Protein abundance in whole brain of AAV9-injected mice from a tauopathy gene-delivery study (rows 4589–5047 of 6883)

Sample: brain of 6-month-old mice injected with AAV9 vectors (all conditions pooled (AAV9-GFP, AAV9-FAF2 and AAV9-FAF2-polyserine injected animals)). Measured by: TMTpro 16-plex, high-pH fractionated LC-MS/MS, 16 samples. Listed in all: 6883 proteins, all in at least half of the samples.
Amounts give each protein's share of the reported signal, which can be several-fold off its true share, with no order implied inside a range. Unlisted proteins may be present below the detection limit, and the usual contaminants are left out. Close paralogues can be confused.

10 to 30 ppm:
RIKEN cDNA 2410002F23 gene (2410002F23Rik); Uncharacterized protein KIAA0930 homolog (5031439G07Rik); Serine/threonine-protein kinase LMTK1 (Aatk); ATP-binding cassette sub-family G member 1 (Abcg1); Angiotensin-converting enzyme 2 (Ace2); Acyl-coenzyme A thioesterase 2, mitochondrial (Acot2); N-acyl-aromatic-L-amino acid amidohydrolase (carboxylate-forming) (Acy3); Adenylate cyclase type 3 (Adcy3).
Adhesion G protein-coupled receptor B2 (Adgrb2); Hydroxyacid-oxoacid transhydrogenase, mitochondrial (Adhfe1); Acireductone dioxygenase (Adi1); Adipose-secreted signaling protein (Adissp); Activity-dependent neuroprotector homeobox protein (Adnp); 1-acyl-sn-glycerol-3-phosphate acyltransferase alpha (Agpat1); Cytosolic carboxypeptidase 1 (Agtpbp1); Allograft inflammatory factor 1-like (Aif1l).
Ferroptosis suppressor protein 1 (Aifm2); A-kinase anchor protein 1, mitochondrial (Akap1); A-kinase anchor protein 6 (Akap6); A-kinase anchor protein 8-like (Akap8l); Chitobiosyldiphosphodolichol beta-mannosyltransferase (Alg1); Dolichyl-phosphate beta-glucosyltransferase (Alg5); Alpha-methylacyl-CoA racemase (Amacr); Amphoterin-induced protein 1 (Amigo1).
Angiomotin (Amot); Anaphase-promoting complex subunit 4 (Anapc4); Protein angel homolog 2 (Angel2); Amyloid-beta A4 precursor protein-binding family A member 2 (Apba2); Apolipoprotein A-II (Apoa2); ADP-ribosylation factor-like protein 1 (Arl1); ADP-ribosylation factor-like protein 5A (Arl5a/Arl5b); ADP-ribosylation factor-like protein 6-interacting protein 1 (Arl6ip1).
cAMP-regulated phosphoprotein 21 (Arpp21); Ubiquitin-like protein ATG12 (Atg12); Autophagy-related protein 2 homolog A (Atg2a); Copper transport protein ATOX1 (Atox1); Sarcoplasmic/endoplasmic reticulum calcium ATPase 1 (Atp2a1); Galactosylgalactosylxylosylprotein 3-beta-glucuronosyltransferase 3 (B3gat3); Apoptosis regulator BAX (Bax); BBSome complex member BBS4 (Bbs4).
Bridging integrator 2 (Bin2); Bridge-like lipid transfer protein family member 2 (Bltp2); BolA-like protein 3 (Bola3); Peregrin (Brpf1); Seipin (Bscl2); VWFA and cache domain-containing protein 1 (Cachd1); Macrophage-capping protein (Capg); Probable cysteine--tRNA ligase, mitochondrial (Cars2).
Caskin-2 (Caskin2); Caspase-3 (Casp3); E3 ubiquitin-protein ligase CBL (Cbl); Coiled-coil domain-containing protein 12 (Ccdc12); Coiled-coil domain-containing protein 134 (Ccdc134); Coiled-coil domain-containing protein 85C (Ccdc85c); Cholecystokinin (Cck); CD151 antigen (Cd151).
Cell division cycle protein 27 homolog (Cdc27); Cell death-inducing p53-target protein 1 (Cdip1); CDK5 regulatory subunit-associated protein 3 (Cdk5rap3); Phosphatidate cytidylyltransferase 1 (Cds1); Complement factor H (Cfh); Chromosome alignment-maintaining phosphoprotein 1 (Champ1); Protein capicua homolog (Cic); Chloride channel protein 2 (Clcn2).
Chloride channel protein ClC-Ka (Clcnka/Clcnkb); Calmegin (Clgn); CCR4-NOT transcription complex subunit 10 (Cnot10); CCR4-NOT transcription complex subunit 4 (Cnot4); Protein canopy homolog 4 (Cnpy4); Contactin-3 (Cntn3); Conserved oligomeric Golgi complex subunit 3 (Cog3); Conserved oligomeric Golgi complex subunit 6 (Cog6).
Conserved oligomeric Golgi complex subunit 8 (Cog8); Collagen alpha-1(XVIII) chain (Col18a1); Collagen alpha-1(V) chain (Col5a1/Col11a1); Ubiquinone biosynthesis protein COQ4 homolog, mitochondrial (Coq4); Heme A synthase COX15 (Cox15); Cytochrome c oxidase subunit 7A2-like, mitochondrial (Cox7a2l); Cyclic AMP-responsive element-binding protein 1 (Creb1/Atf1); Cytokine receptor-like factor 3 (Crlf3).
D-ribitol-5-phosphate cytidylyltransferase (Crppa); Transcriptional repressor CTCF (Ctcf); Cathepsin F (Ctsf); Cytoplasmic tRNA 2-thiolation protein 2 (Ctu2); CXXC-type zinc finger protein 1 (Cxxc1); Cytochrome P450 20A1 (Cyp20a1); UPF0462 protein C4orf33 homolog (D3Ertd751e); Dolichyl-diphosphooligosaccharide--protein glycosyltransferase subunit DAD1 (Dad1).
Death-associated protein kinase 3 (Dapk3); DDB1- and CUL4-associated factor 11 (Dcaf11); DDB1- and CUL4-associated factor 8 (Dcaf8); DENN domain-containing protein 10 (Dennd10); DENN domain-containing protein 1A (Dennd1a); DENN domain containing 4A (Dennd4a); DENN domain-containing protein 5B (Dennd5b); Diacylglycerol kinase delta (Dgkd).
Death-inducer obliterator 1 (Dido1); Protein DOP1A (Dop1a); Dipeptidyl peptidase 2 (Dpp7); Protein dpy-30 homolog (Dpy30); Dr1-associated corepressor (Drap1); D-aminoacyl-tRNA deacylase 2 (Dtd2); Dystrobrevin beta (Dtnb); Dual specificity phosphatase 28 (Dusp28).
Segment polarity protein dishevelled homolog DVL-3 (Dvl3); Cytoplasmic dynein 2 heavy chain 1 (Dync2h1); Cytoplasmic dynein 2 intermediate chain 2 (Dync2i2); Nondiscriminating glutamyl-tRNA synthetase EARS2, mitochondrial (Ears2); Endothelin-converting enzyme-like 1 (Ecel1); EEF1A lysine methyltransferase 1 (Eef1akmt1); EF-hand domain-containing protein D1 (Efhd1); Zinc phosphodiesterase ELAC protein 1 (Elac1).
Protein ELFN1 (Elfn1); Very long chain fatty acid elongase 4 (Elovl4); Elongator complex protein 6 (Elp6); ER membrane protein complex subunit 10 (Emc10); ER membrane protein complex subunit 3 (Emc3); ER membrane protein complex subunit 4 (Emc4); Ectonucleotide pyrophosphatase/phosphodiesterase family member 1 (Enpp1); Ectonucleoside triphosphate diphosphohydrolase 1 (Entpd1).
Ectonucleoside triphosphate diphosphohydrolase 5 (Entpd5); Protein 4.2 (Epb42); Ephrin type-A receptor 7 (Epha7); DNA repair endonuclease XPF (Ercc4); Exonuclease 3'-5' domain-containing protein 2 (Exd2); Exosome complex component MTR3 (Exosc6); F7DBB3; Protein FAM110B (Fam110b).
Protein FAM13C (Fam13c); Family with sequence similarity 184, member A (Fam184a); Protein FAM234A (Fam234a); Protein FAM3C (Fam3c); Family with sequence similarity 98, member C (Fam98c); Phenylalanine--tRNA ligase, mitochondrial (Fars2); FAST kinase domain-containing protein 2, mitochondrial (Fastkd2); Protocadherin Fat 2 (Fat2).
F-box only protein 44 (Fbxo44); F-BAR and double SH3 domains protein 2 (Fchsd2); Adrenodoxin, mitochondrial (Fdx1); FGGY carbohydrate kinase domain-containing protein (Fggy); FHF complex subunit HOOK-interacting protein 1B (Fhip1b); Pre-mRNA 3'-end-processing factor FIP1 (Fip1l1); Leucine-rich repeat transmembrane protein FLRT2 (Flrt2); FLYWCH-type zinc finger-containing protein 1 (Flywch1).
Protein farnesyltransferase subunit beta (Fntb); Focadhesin (Focad); Forkhead box protein K1 (Foxk1); FERM and PDZ domain containing 3 (Frmpd3); FERM and PDZ domain-containing protein 4 (Frmpd4); Gamma-aminobutyric acid receptor subunit alpha-2 (Gabra2); Gamma-aminobutyric acid receptor subunit alpha-4 (Gabra4); Gamma-aminobutyric acid receptor subunit beta-1 (Gabrb1).
Large ribosomal subunit protein mL64 (Gadd45gip1); N-acetylgalactosamine-6-sulfatase (Galns); Gigaxonin (Gan); Glutamyl-tRNA(Gln) amidotransferase subunit B, mitochondrial (Gatb); Glutamine amidotransferase-like class 1 domain-containing protein 1 (Gatd1); Guided entry of tail-anchored proteins factor 1 (Get1); Glutathione hydrolase 1 proenzyme (Ggt1); ARF GTPase-activating protein GIT2 (Git2).
Gap junction gamma-2 protein (Gjc2); Glycine receptor subunit alpha-1 (Glra1); Ganglioside GM2 activator (Gm2a); Guanine nucleotide-binding protein G(I)/G(S)/G(O) subunit gamma-4 (Gng4); Dihydroxyacetone phosphate acyltransferase (Gnpat); Golgin subfamily A member 1 (Golga1); Golgin subfamily A member 7 (Golga7); Glypican-5 (Gpc5).
Probable G-protein coupled receptor 162 (Gpr162); G-protein coupled receptor 37-like 1 (Gpr37l1); G protein pathway suppressor 2 (Gps2); Protein C10 (Grcc10); Glutamate receptor interacting protein 2 (Grip2); G protein-coupled receptor kinase 3 (Grk3); GSK3B-interacting protein (Gskip); Eukaryotic peptide chain release factor GTP-binding subunit ERF3B (Gspt2).
Glutathione S-transferase Mu 2 (Gstm2); GTP-binding protein 4 (Gtpbp4); Translation factor Guf1, mitochondrial (Guf1); Beta-glucuronidase (Gusb); Hydroxyacylglutathione hydrolase-like protein (Haghl); HCLS1-associated protein X-1 (Hax1); Hematopoietic lineage cell-specific protein (Hcls1); Potassium/sodium hyperpolarization-activated cyclic nucleotide-gated channel 4 (Hcn4).
Protein HEXIM1 (Hexim1); Signal peptide peptidase (Hm13); High mobility group protein 20A (Hmg20a); Protein Hook homolog 1 (Hook1); HCLS1-binding protein 3 (Hs1bp3); Hyccin (Hycc1); Intraflagellar transport protein 140 homolog (Ift140); Immunoglobulin superfamily member 1 (Igsf1).
Protein turtle homolog B (Igsf9b); Inosine-5'-monophosphate dehydrogenase 1 (Impdh1); Type II inositol 3,4-bisphosphate 4-phosphatase (Inpp4b); Phosphatidylinositol polyphosphate 5-phosphatase type IV (Inpp5e); Importin-13 (Ipo13); Interferon regulatory factor 3 (Irf3); Integral membrane protein 2B (Itm2b); Inositol-tetrakisphosphate 1-kinase (Itpk1).
Junctional adhesion molecule B (Jam2); Kelch repeat and BTB domain-containing protein 2 (Kbtbd2); Potassium voltage-gated channel subfamily B member 1 (Kcnb1); ATP-sensitive inward rectifier potassium channel 11 (Kcnj11); Potassium channel subfamily T member 1 (Kcnt1); Potassium channel tetramerisation domain containing 12b (Kctd12b); Potassium channel tetramerisation domain containing 14 (Kctd14); BTB/POZ domain-containing protein KCTD4 (Kctd4).
Lysine-specific histone demethylase 1A (Kdm1a); Importin subunit alpha-3 (Kpna4); LanC-like protein 3 (Lancl3); La-related protein 6 (Larp6); Phospholysine phosphohistidine inorganic pyrophosphate phosphatase (Lhpp); Hormone-sensitive lipase (Lipe); Volume-regulated anion channel subunit LRRC8D (Lrrc8d); U6 snRNA-associated Sm-like protein LSm7 (Lsm7).
Lymphocyte antigen 6C1 (Ly6c1/Ly6c2); Lysophospholipase-like protein 1 (Lyplal1); LysM and putative peptidoglycan-binding domain-containing protein 2 (Lysmd2); Mitotic spindle assembly checkpoint protein MAD1 (Mad1l1); Melanoma-associated antigen E1 (Magee1); Protein MAL2 (Mal2); Beta-mannosidase (Manba); Mitogen-activated protein kinase kinase kinase 10 (Map3k10).
Mitogen-activated protein kinase kinase kinase 12 (Map3k12); Microtubule-associated serine/threonine-protein kinase 4 (Mast4); Myoglobin (Mb); Muscleblind-like protein 2 (Mbnl2); Membrane-bound glycerophospholipid O-acyltransferase 2 (Mboat2); Magnesium-dependent phosphatase 1 (Mdp1); Myocyte-specific enhancer factor 2A (Mef2a); Glutathione S-transferase 3, mitochondrial (Mgst3).
[F-actin]-monooxygenase MICAL1 (Mical1); Mitoguardin 1 (Miga1); Muskelin (Mkln1); E3 ubiquitin-protein ligase makorin-2 (Mkrn2); Methylmalonic aciduria type A homolog, mitochondrial (Mmaa); ER membrane protein complex subunit 5 (Mmgt1); MOB kinase activator 1A (Mob1a/Mob1b); MOB kinase activator 2 (Mob2).
Metallophosphoesterase MPPED2 (Mpped2); Double-strand break repair protein MRE11 (Mre11); Large ribosomal subunit protein uL16m (Mrpl16); Large ribosomal subunit protein bL17m (Mrpl17); Large ribosomal subunit protein uL2m (Mrpl2); Large ribosomal subunit protein bL32m (Mrpl32); Large ribosomal subunit protein bL34m (Mrpl34); Large ribosomal subunit protein mL38 (Mrpl38).
Large ribosomal subunit protein mL40 (Mrpl40); Large ribosomal subunit protein mL48 (Mrpl48); Small ribosomal subunit protein bS21m (Mrps21); Small ribosomal subunit protein mS25 (Mrps25); RNA-binding protein Musashi homolog 1 (Msi1); Methylsterol monooxygenase 1 (Msmo1); ATP synthase F(0) complex subunit a (Mtatp6); Mitochondrial transcription rescue factor 1 (Mtres1).
N-alpha-acetyltransferase 30 (Naa30); Asparaginyl-tRNA synthetase (Nars2); Nicastrin (Ncstn); Adaptin ear-binding coat-associated protein 2 (Necap2); Nestin (Nes); H/ACA ribonucleoprotein complex subunit 2 (Nhp2); NHS-like protein 1 (Nhsl1); Nipped-B-like protein (Nipbl).
Nucleolar protein 16 (Nop16); Carboxyl-terminal PDZ ligand of neuronal nitric oxide synthase protein (Nos1ap); NPC intracellular cholesterol transporter 2 (Npc2); GATOR1 complex protein NPRL3 (Nprl3); Glucocorticoid receptor (Nr3c1); Neuropilin-2 (Nrp2); Cytosolic Fe-S cluster assembly factor NUBP2 (Nubp2); Iron-sulfur cluster transfer protein NUBPL (Nubpl).
ADP-sugar pyrophosphatase (Nudt5); Nucleoporin NUP35 (Nup35); Nucleoporin Nup37 (Nup37); Nucleoredoxin (Nxn); Neuronal tyrosine-phosphorylated phosphoinositide-3-kinase adapter 2 (Nyap2); Opalin (Opalin); Ubiquitin thioesterase OTUB2 (Otub2); P2X purinoceptor 7 (P2rx7).
P2Y purinoceptor 12 (P2ry12); Presenilin-associated rhomboid-like protein, mitochondrial (Parl); Poly(A)-specific ribonuclease PARN (Parn); PAX3- and PAX7-binding protein 1 (Paxbp1); Pre-B-cell leukemia transcription factor 1 (Pbx1/Pbx3); Protocadherin alpha C2 (Pcdhac2); Programmed cell death protein 4 (Pdcd4); Platelet-derived growth factor receptor beta (Pdgfrb).
PDZ domain-containing protein 11 (Pdzd11); Protein PET100 homolog, mitochondrial (Pet100); Peroxisomal ATPase PEX1 (Pex1); Geranylgeranyl transferase type-1 subunit beta (Pggt1b); Phosphoglucomutase-like protein 5 (Pgm5); PH-interacting protein (Phip); Pleckstrin homology-like domain family A member 3 (Phlda3); Pyridoxal phosphate phosphatase PHOSPHO2 (Phospho2).
PTB-containing, cubilin and LRP1-interacting protein (Pid1); cAMP-dependent protein kinase inhibitor alpha (Pkia); Serine/threonine-protein kinase N1 (Pkn1); 85/88 kDa calcium-independent phospholipase A2 (Pla2g6); Pleckstrin homology domain-containing family A member 1 (Plekha1); Pleckstrin homology domain-containing family O member 2 (Plekho2); Phospholipid phosphatase-related protein type 2 (Plppr2); Plexin domain-containing protein 1 (Plxdc1).
Plexin-A3 (Plxna3); Pro-MCH (Pmch); Bifunctional polynucleotide phosphatase/kinase (Pnkp); Podocalyxin (Podxl); Pogo transposable element with ZNF domain (Pogz); Peptidyl-prolyl cis-trans isomerase E (Ppie); Inositol hexakisphosphate and diphosphoinositol-pentakisphosphate kinase 2 (Ppip5k2); Protein phosphatase 1 regulatory subunit 37 (Ppp1r37).
Serine/threonine-protein phosphatase 2A 55 kDa regulatory subunit B gamma isoform (Ppp2r2c); Protein phosphatase PTC7 homolog (Pptc7); 5'-AMP-activated protein kinase subunit beta-2 (Prkab2); Protein arginine N-methyltransferase 3 (Prmt3); Protein arginine N-methyltransferase 7 (Prmt7); Protein arginine N-methyltransferase 9 (Prmt9); Protein prenyltransferase alpha subunit repeat containing 1 (Ptar1); N-acetyltaurine hydrolase (Pter).
Prostaglandin F2 receptor negative regulator (Ptgfrn); Tyrosine-protein phosphatase non-receptor type 12 (Ptpn12); Receptor-type tyrosine-protein phosphatase gamma (Ptprg); Paxillin (Pxn); Splicing factor C9orf78 homolog (Q3TQI7); Nicotinate-nucleotide pyrophosphorylase [carboxylating] (Qprt); Glutamyl-tRNA(Gln) amidotransferase subunit A, mitochondrial (Qrsl1); Ras-related protein Rab-27A (Rab27a).
Ras-related protein Rab-28 (Rab28); Ras-related protein Rab-8B (Rab8b); Rab-like protein 2A (Rabl2); Rab-like protein 3 (Rabl3); DNA repair protein RAD50 (Rad50); Ribonucleoprotein PTB-binding 1 (Raver1); E3 ubiquitin-protein ligase RBBP6 (Rbbp6); RNA binding protein fox-1 homolog 2 (Rbfox2).
RNA-binding protein 15 (Rbm15); RNA-binding protein 27 (Rbm27); E3 ubiquitin-protein ligase RBX1 (Rbx1); RELT-like protein 1 (Rell1); Reelin (Reln); Reticulophagy regulator 2 (Retreg2); Regulating synaptic membrane exocytosis protein 4 (Rims4); GTP-binding protein Rit2 (Rit2).
RING finger protein 141 (Rnf141); E3 ubiquitin-protein ligase RNF25 (Rnf25); Reactive oxygen species modulator 1 (Romo1); Ribosomal protein eL22-like 1 (Rpl22l1); Small ribosomal subunit protein eS10 (Rps10); Small ribosomal subunit protein eS26 (Rps26); Ribosomal protein S6 kinase alpha-3 (Rps6ka3); Ribosomal protein S6 kinase alpha-4 (Rps6ka4).
Ribosomal protein S6 kinase delta-1 (Rps6kc1); Ras-related GTP-binding protein A (Rraga); Reticulon-4 receptor-like 1 (Rtn4rl1); RUN domain-containing protein 3B (Rundc3b); RWD domain-containing protein 4 (Rwdd4); Thialysine N-epsilon-acetyltransferase (Sat2); SR-related and CTD-associated factor 4 (Scaf4); Lysosome membrane protein 2 (Scarb2).
Secernin-2 (Scrn2); Syntenin-1 (Sdcbp); Serine dehydratase-like (Sdsl); Protein transport protein Sec61 subunit beta (Sec61b); Selenoprotein M (Selenom); Selenoprotein S (Selenos); O-phosphoseryl-tRNA(Sec) selenium transferase (Sepsecs); Alpha-1-antitrypsin 1-2 (Serpina1b).
Corticosteroid-binding globulin (Serpina6); Alpha-2-antiplasmin (Serpinf2); Splicing factor 3B subunit 4 (Sf3b4); Nucleotide exchange factor SIL1 (Sil1); Solute carrier family 12 member 4 (Slc12a4); Na(+)/citrate cotransporter (Slc13a5); Solute carrier family 15 member 2 (Slc15a2); Excitatory amino acid transporter 4 (Slc1a6).
Solute carrier family 22 member 17 (Slc22a17); Solute carrier family 23 member 2 (Slc23a2); Brain mitochondrial carrier protein 1 (Slc25a14); Solute carrier family 25 member 32 (Slc25a32); Solute carrier family 25 member 36 (Slc25a36); Asc-type amino acid transporter 1 (Slc7a10); Cystine/glutamate transporter (Slc7a11); Cationic amino acid transporter 2 (Slc7a2).
Vacuolar-sorting protein SNF8 (Snf8); U1 small nuclear ribonucleoprotein C (Snrpc); Small nuclear ribonucleoprotein F (Snrpf); Sorting nexin-19 (Snx19); Son of sevenless homolog 2 (Sos2); Testican-1 (Spock1); Serine and arginine-rich splicing factor 11 (Srsf11); Signal transducing adapter molecule 2 (Stam2).
AMSH-like protease (Stambpl1); Succinyl-CoA:glutarate CoA-transferase (Sugct); Small ubiquitin-related modifier 1 (Sumo1); Surfeit locus protein 6 (Surf6); Symplekin (Sympk); TBC1 domain family member 22A (Tbc1d22a); TBC1 domain family member 7 (Tbc1d7); TBC1 domain family member 8B (Tbc1d8b).
Probable tRNA(His) guanylyltransferase (Thg1l); THO complex subunit 2 (Thoc2); Fructose-2,6-bisphosphatase TIGAR (Tigar); Mitochondrial import inner membrane translocase subunit Tim21 (Timm21); Transducin-like enhancer protein 2 (Tle2/Tle3); Transmembrane emp24 domain-containing protein 10 (Tmed10); Transmembrane emp24 domain-containing protein 5 (Tmed5); Voltage-gated monoatomic cation channel TMEM109 (Tmem109).
Transmembrane protein 126A (Tmem126a); Transmembrane protein 160 (Tmem160); Transmembrane protein 177 (Tmem177); Transmembrane protein 245 (Tmem245); Osmosensitive cation channel TMEM63C (Tmem63c); Transmembrane protein 94 (Tmem94); Tumor necrosis factor alpha-induced protein 8 (Tnfaip8); Torsin-1A (Tor1a).
Thyrotropin-releasing hormone-degrading ectoenzyme (Trhde); E3 ubiquitin-protein ligase Trim36 (Trim36); Multifunctional methyltransferase subunit TRM112-like protein (Trmt112); Mitochondrial tRNA-specific 2-thiouridylase 1 (Trmu); Tetraspanin-9 (Tspan9); Tetratricopeptide repeat protein 27 (Ttc27); Tetratricopeptide repeat protein 38 (Ttc38); Protein tweety homolog 3 (Ttyh3).
Tumor suppressor candidate 2 (Tusc2); Thioredoxin, mitochondrial (Txn2); Tyrosine-protein kinase receptor TYRO3 (Tyro3); Ubiquitin-associated domain-containing protein 2 (Ubac2); Ubiquitin-conjugating enzyme E2 E1 (Ube2e1); NEDD8-conjugating enzyme UBE2F (Ube2f); Ubiquitin-like protein 3 (Ubl3); Ubiquitin domain-containing protein 2 (Ubtd2/Ubtd1).
Serine/threonine-protein kinase ULK3 (Ulk3); Protein unc-119 homolog A (Unc119); Protein unc-45 homolog A (Unc45a); Protein unc-80 homolog (Unc80); RING finger protein unkempt homolog (Unk); Ubiquitin carboxyl-terminal hydrolase 25 (Usp25); Ubiquitin carboxyl-terminal hydrolase 32 (Usp32); Ubiquitin carboxyl-terminal hydrolase 39 (Usp39).
Vesicle-associated membrane protein 3 (Vamp3); Vacuolar protein sorting-associated protein 37A (Vps37a); Vacuolar protein sorting-associated protein 37B (Vps37b); V-set and transmembrane domain-containing protein 2A (Vstm2a); Ribosome biogenesis protein WDR12 (Wdr12); WD repeat-containing protein 5 (Wdr5); Protein WWC2 (Wwc2); Xanthine dehydrogenase/oxidase (Xdh).
5'-3' exoribonuclease 1 (Xrn1); Y-box-binding protein 1 (Ybx1); YEATS domain-containing protein 4 (Yeats4); YTH domain-containing family protein 2 (Ythdf2); Transcriptional repressor protein YY1 (Yy1); Protein archease (Zbtb8os); Zinc finger CCCH domain-containing protein 11A (Zc3h11a); Zinc finger CCCH domain-containing protein 4 (Zc3h4).
Palmitoyltransferase ZDHHC17 (Zdhhc17); Zinc finger MIZ domain-containing protein 1 (Zmiz1/Zmiz2); Zinc finger, MYND-type containing 8 (Zmynd8).